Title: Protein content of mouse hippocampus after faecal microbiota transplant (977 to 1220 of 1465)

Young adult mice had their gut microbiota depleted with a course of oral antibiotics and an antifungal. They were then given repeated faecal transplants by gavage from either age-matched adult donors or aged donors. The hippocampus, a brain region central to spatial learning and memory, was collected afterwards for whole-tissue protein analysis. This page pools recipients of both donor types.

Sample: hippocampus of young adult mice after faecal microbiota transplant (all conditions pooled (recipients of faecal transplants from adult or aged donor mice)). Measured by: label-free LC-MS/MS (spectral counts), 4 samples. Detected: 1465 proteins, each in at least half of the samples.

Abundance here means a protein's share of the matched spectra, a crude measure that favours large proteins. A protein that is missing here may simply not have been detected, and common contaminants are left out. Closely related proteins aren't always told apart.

Gphn [Q8BUV3]: 0.016%; Sgta [Q8BJU0]: 0.016%; Gsk3a [Q2NL51]: 0.016%; Clasp2 [Q8BRT1]: 0.016%; Letm1 [Q9Z2I0]: 0.016%; Rps26 [P62855]: 0.016%; Hnrnpdl [Q9Z130]: 0.016%; Tst [P52196]: 0.016%, seen in 3 of 4.
Wdr47 [Q8CGF6]: 0.016%; Enpp6 [Q8BGN3]: 0.016%, seen in 3 of 4; Psmc4 [P54775]: 0.016%; Ubqln2 [Q9QZM0]: 0.016%, seen in 3 of 4; Myo18a [Q9JMH9]: 0.016%, seen in 3 of 4; Dgkb [Q6NS52]: 0.015%, seen in 2 of 4; Pde1b [Q01065]: 0.015%, seen in 3 of 4; Timm13 [P62075]: 0.015%.
Scn2a [B1AWN6]: 0.015%, seen in 3 of 4; Tmx2 [Q9D710]: 0.015%, seen in 3 of 4; Vcl [Q64727]: 0.015%; Rogdi [Q3TDK6]: 0.015%; Psmd11 [Q8BG32]: 0.015%; Mpi [Q924M7]: 0.015%; Ndufs4 [Q9CXZ1]: 0.015%; Rpl7 [P14148]: 0.015%, seen in 3 of 4.
Pdcd5 [P56812]: 0.015%, seen in 3 of 4; Elavl2 [Q60899]: 0.015%, seen in 3 of 4; Psip1 [Q99JF8]: 0.015%; Isoc2a [P85094]: 0.015%, seen in 3 of 4; Prkar1a [Q9DBC7]: 0.015%, seen in 3 of 4; Usp14 [Q9JMA1]: 0.015%; Scg2 [Q03517]: 0.015%, seen in 3 of 4; Rps18 [P62270]: 0.015%, seen in 3 of 4.
Cdh13 [Q9WTR5]: 0.014%; Gad1 [P48318]: 0.014%, seen in 3 of 4; Ndufa13 [Q9ERS2]: 0.014%; Vamp1 [Q62442]: 0.014%; Dynlrb1 [P62627]: 0.014%; Pfdn6 [Q03958]: 0.014%; Eps15l1 [Q60902]: 0.014%; Rab5c [P35278]: 0.014%, seen in 3 of 4.
Pls3 [Q99K51]: 0.014%, seen in 3 of 4; Arrb1 [Q8BWG8]: 0.014%, seen in 3 of 4; Cryl1 [Q99KP3]: 0.014%, seen in 3 of 4; Rps17 [P63276]: 0.014%, seen in 3 of 4; Snd1 [Q78PY7]: 0.014%, seen in 3 of 4; Dync1i1 [O88485]: 0.014%; Cacybp [Q9CXW3]: 0.014%, seen in 3 of 4; Rps21 [Q9CQR2]: 0.014%, seen in 3 of 4.
Pak3 [Q61036]: 0.014%; Cab39 [Q06138]: 0.014%, seen in 3 of 4; App [P12023]: 0.014%; Clip2 [Q9Z0H8]: 0.014%; Grin2b [Q01097]: 0.014%, seen in 3 of 4; Cul3 [Q9JLV5]: 0.014%, seen in 3 of 4; Hnrnpul2 [Q00PI9]: 0.014%, seen in 3 of 4; Ablim2 [Q8BL65]: 0.014%.
Sfxn1 [Q99JR1]: 0.014%; Hibadh [Q99L13]: 0.014%; Nutf2 [P61971]: 0.013%; Rps16 [P14131]: 0.013%; Eci1 [P42125]: 0.013%, seen in 3 of 4; Cryab [P23927]: 0.013%; Tpd52 [Q62393]: 0.013%; Psme1 [P97371]: 0.013%.
Slc6a17 [Q8BJI1]: 0.013%; Cbx3 [P23198]: 0.013%; Wasl [Q91YD9]: 0.013%; Epn2 [Q8CHU3]: 0.013%; Ppm1a [P49443]: 0.013%; Ppib [P24369]: 0.013%; Grm3 [Q9QYS2]: 0.013%, seen in 3 of 4; Grpel1 [Q99LP6]: 0.013%.
Sh3bgrl [Q9JJU8]: 0.013%; Srgap2 [Q91Z67]: 0.013%; U2af2 [P26369]: 0.013%, seen in 3 of 4; Fam162a [Q9D6U8]: 0.013%; Rps24 [P62849]: 0.013%; Impact [O55091]: 0.013%; Cyria [Q8BHZ0]: 0.013%; Selenbp2 [Q63836]: 0.013%, seen in 3 of 4.
Rplp1 [P47955]: 0.013%; Mtatp8 [P03930]: 0.013%; Hdgf [P51859]: 0.013%, seen in 3 of 4; Mal2 [Q8BI08]: 0.013%; Hpcal1 [P62748]: 0.013%, seen in 3 of 4; Eprs1 [Q8CGC7]: 0.013%, seen in 3 of 4; Hnrnpa0 [Q9CX86]: 0.013%; Guk1 [Q64520]: 0.013%.
Sri [Q6P069]: 0.013%; Uchl3 [Q9JKB1]: 0.013%; Pmm1 [O35621]: 0.013%; Gltp [Q9JL62]: 0.013%; Plppr4 [Q7TME0]: 0.013%, seen in 3 of 4; Kpna3 [O35344]: 0.013%; Glrx3 [Q9CQM9]: 0.013%; Cirbp [P60824]: 0.013%, seen in 3 of 4.
Arhgap1 [Q5FWK3]: 0.013%, seen in 3 of 4; Nudc [O35685]: 0.012%; Prpf19 [Q99KP6]: 0.012%, seen in 3 of 4; Itpa [Q9D892]: 0.012%; Synpr [Q8BGN8]: 0.012%, seen in 3 of 4; Scrn3 [Q3TMH2]: 0.012%, seen in 3 of 4; Vat1l [Q80TB8]: 0.012%; Naxd [Q9CZ42]: 0.012%.
Map2k4 [P47809]: 0.012%, seen in 3 of 4; Pgd [Q9DCD0]: 0.012%, seen in 3 of 4; Eloc [P83940]: 0.012%, seen in 3 of 4; Timm8a1 [Q9WVA2]: 0.012%, seen in 3 of 4; Sec22b [O08547]: 0.011%; Rps28 [P62858]: 0.011%, seen in 3 of 4; Dclk2 [Q6PGN3]: 0.011%; Mlf2 [Q99KX1]: 0.011%.
Csde1 [Q91W50]: 0.011%, seen in 3 of 4; Nckipsd [Q9ESJ4]: 0.011%, seen in 3 of 4; Asah1 [Q9WV54]: 0.011%; Gnl1 [P36916]: 0.011%, seen in 3 of 4; Gabarapl2 [P60521]: 0.011%; Psmb3 [Q9R1P1]: 0.011%; Rbfox1 [Q9JJ43]: 0.011%; Atox1 [O08997]: 0.011%.
Fis1 [Q9CQ92]: 0.011%; Rab21 [P35282]: 0.011%, seen in 3 of 4; Plxna4 [Q80UG2]: 0.011%; Dynlt3 [P56387]: 0.011%, seen in 3 of 4; Erp29 [P57759]: 0.011%; Prxl2a [Q9CYH2]: 0.011%; Gpr158 [Q8C419]: 0.011%; Elob [P62869]: 0.011%, seen in 3 of 4.
Scamp5 [Q9JKD3]: 0.011%; Rpl21 [O09167]: 0.011%; Psmd5 [Q8BJY1]: 0.011%; Prkca [P20444]: 0.011%; Purb [O35295]: 0.011%; Lypla2 [Q9WTL7]: 0.011%; Gpx4 [O70325]: 0.011%; Maob [Q8BW75]: 0.011%.
Uba3 [Q8C878]: 0.011%; Kgd4 [Q9CQX8]: 0.011%; Sh3bgrl2 [Q8BG73]: 0.011%, seen in 3 of 4; Psmc6 [P62334]: 0.011%, seen in 3 of 4; H3-3a [P84244]: 0.011%; Xpo1 [Q6P5F9]: 0.011%, seen in 3 of 4; Acp1 [Q9D358]: 0.011%; Gng7 [Q61016]: 0.011%, seen in 3 of 4.
Map6d1 [Q14BB9]: 0.011%, seen in 3 of 4; Cse1l [Q9ERK4]: 0.011%, seen in 3 of 4; Xpnpep1 [Q6P1B1]: 0.011%; Fkbp4 [P30416]: 0.011%, seen in 3 of 4; Septin2 [P42208]: 0.011%; Prnp [P04925]: 0.011%; Wbp2 [P97765]: 0.011%; Hras [Q61411]: 0.011%.
Epha4 [Q03137]: 0.011%, seen in 3 of 4; Blmh [Q8R016]: 0.011%; Fam136a [Q9CR98]: 0.011%; Rpl23a [P62751]: 0.011%; Cdv3 [Q4VAA2]: 0.011%, seen in 3 of 4; Arhgef2 [Q60875]: 0.011%, seen in 3 of 4; Acadm [P45952]: 0.01%; Vps26b [Q8C0E2]: 0.01%, seen in 3 of 4.
Rheb [Q921J2]: 0.01%; Ndufb5 [Q9CQH3]: 0.01%; Dpp3 [Q99KK7]: 0.01%, seen in 3 of 4; Fkbp2 [P45878]: 0.01%, seen in 3 of 4; Mtcl3 [Q6NZL0]: 0.01%, seen in 3 of 4; Rpl5 [P47962]: 0.01%, seen in 3 of 4; Enoph1 [Q8BGB7]: 0.01%, seen in 3 of 4; Mcu [Q3UMR5]: 0.01%, seen in 3 of 4.
Camk4 [P08414]: 0.01%, seen in 3 of 4; Sumo2 [P61957]: 0.01%, seen in 3 of 4; Pfdn5 [Q9WU28]: 0.01%, seen in 3 of 4; Prkcsh [O08795]: 0.01%; Eif4b [Q8BGD9]: 0.01%; Ak3 [Q9WTP7]: 0.01%, seen in 2 of 4; Arf6 [P62331]: 0.01%, seen in 2 of 4; Ryr2 [E9Q401]: 0.01%, seen in 2 of 4.
Tbc1d24 [Q3UUG6]: 0.01%, seen in 3 of 4; Cops7a [Q9CZ04]: 0.0099%; Cnpy2 [Q9QXT0]: 0.0098%, seen in 3 of 4; Mapre1 [Q61166]: 0.0098%, seen in 3 of 4; Trappc3 [O55013]: 0.0098%; Dtd1 [Q9DD18]: 0.0098%; Macf1 [Q9QXZ0]: 0.0098%; Dlgap1 [Q9D415]: 0.0098%.
Kcna1 [P16388]: 0.0098%; Sik3 [Q6P4S6]: 0.0098%, seen in 3 of 4; Slc30a3 [P97441]: 0.0098%; Hycc2 [Q8C729]: 0.0098%, seen in 3 of 4; Eif4e [P63073]: 0.0098%, seen in 3 of 4; Hebp1 [Q9R257]: 0.0098%; Ppp1cc [P63087]: 0.0098%, seen in 3 of 4; Adss2 [P46664]: 0.0098%, seen in 3 of 4.
Wasf3 [Q8VHI6]: 0.0098%; Pcdh1 [F7BJK1]: 0.0098%; Rpl11 [Q9CXW4]: 0.0098%; Tpd52l2 [Q9CYZ2]: 0.0098%; Psmc1 [P62192]: 0.0098%, seen in 3 of 4; Tomm22 [Q9CPQ3]: 0.0098%; Chchd6 [Q91VN4]: 0.0098%, seen in 3 of 4; Plpp3 [Q99JY8]: 0.0098%, seen in 3 of 4.
Tpm3 [P21107]: 0.0098%, seen in 3 of 4; Vps45 [P97390]: 0.0098%, seen in 3 of 4; Capn2 [O08529]: 0.0098%, seen in 3 of 4; Vta1 [Q9CR26]: 0.0098%; C2cd2l [Q80X80]: 0.0098%, seen in 3 of 4; Atp6v1g1 [Q9CR51]: 0.0098%, seen in 3 of 4; Sec23a [Q01405]: 0.0098%, seen in 3 of 4; U2af1 [Q9D883]: 0.0098%, seen in 3 of 4.
Rpl27 [P61358]: 0.0098%; Ubap2l [Q80X50]: 0.0096%, seen in 3 of 4; Ncs1 [Q8BNY6]: 0.0096%; Rab8b [P61028]: 0.0096%, seen in 3 of 4; Madd [Q80U28]: 0.0096%, seen in 3 of 4; Gabrg2 [P22723]: 0.0096%, seen in 3 of 4; M6pr [P24668]: 0.0096%, seen in 3 of 4; Clic4 [Q9QYB1]: 0.0096%, seen in 3 of 4.
Acot1 [O55137]: 0.0095%, seen in 3 of 4; Coq9 [Q8K1Z0]: 0.0095%, seen in 3 of 4; Stoml2 [Q99JB2]: 0.0095%, seen in 3 of 4; Acsf2 [Q8VCW8]: 0.0094%, seen in 2 of 4; Rap1gap [A2ALS5]: 0.0094%, seen in 2 of 4; Eif2s3x [Q9Z0N1]: 0.0094%, seen in 2 of 4; Etfdh [Q921G7]: 0.0093%, seen in 2 of 4; Brk1 [Q91VR8]: 0.0093%, seen in 2 of 4.
Gm6793 [B2RXM2]: 0.0093%, seen in 2 of 4; Sec14l2 [Q99J08]: 0.0093%, seen in 2 of 4; Trim3 [Q9R1R2]: 0.0093%, seen in 2 of 4; Bag6 [Q9Z1R2]: 0.0089%, seen in 3 of 4; Ykt6 [Q9CQW1]: 0.0089%, seen in 3 of 4; Ddx6 [P54823]: 0.0089%, seen in 3 of 4; S100a1 [P56565]: 0.0089%, seen in 3 of 4; Gsr [P47791]: 0.0089%.
Hdgfl3 [Q9JMG7]: 0.0089%, seen in 3 of 4; Suclg2 [Q9Z2I8]: 0.0089%, seen in 3 of 4; Pals2 [Q9JLB0]: 0.0089%, seen in 3 of 4; Csnk2b [P67871]: 0.0089%, seen in 3 of 4; Ttyh1 [Q9D3A9]: 0.0086%; Blvra [Q9CY64]: 0.0084%, seen in 3 of 4; Ipo7 [Q9EPL8]: 0.0084%, seen in 3 of 4; Psmd4 [O35226]: 0.0084%, seen in 3 of 4.
Grm2 [Q14BI2]: 0.0084%, seen in 3 of 4; Lrp1 [Q91ZX7]: 0.0084%, seen in 3 of 4; Rab6b [P61294]: 0.0084%, seen in 3 of 4; Gng3 [P63216]: 0.0084%.